Title: Rattus norvegicus Ano8, Anoctamin [A0A0G2K5K1]

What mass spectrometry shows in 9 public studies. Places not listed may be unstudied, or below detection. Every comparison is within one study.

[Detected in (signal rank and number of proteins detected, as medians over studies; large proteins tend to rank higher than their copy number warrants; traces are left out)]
- bone marrow mesenchymal stromal cells  rank 3400 of 7300 (1 study)
- spinal cord  rank 4000 of 7100 (1 study)
- cerebellum molecular layer  rank 3500 of 5100 (1 study)
- neurointermediate lobe of pituitary  rank 4400 of 7800 (1 study)
- frontal cortex  rank 4500 of 6700 (1 study)
- hippocampus  rank 5100 of 8500 (2 studies, 4600 to 5600)

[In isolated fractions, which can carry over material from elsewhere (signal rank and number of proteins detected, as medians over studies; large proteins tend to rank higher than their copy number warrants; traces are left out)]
- L6 myoblasts, membranes  rank 1800 of 6200 (1 study)

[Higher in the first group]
- Tbx18 transduction vs GFP transduction — neonatal rat ventricular myocytes in culture — 1.3-fold (n=5)

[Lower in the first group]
- 7-day myotubes vs undifferentiated myoblasts — membrane-enriched fraction of rat L6 myoblast cell line differentiated into myotubes — 1.3-fold (n=3)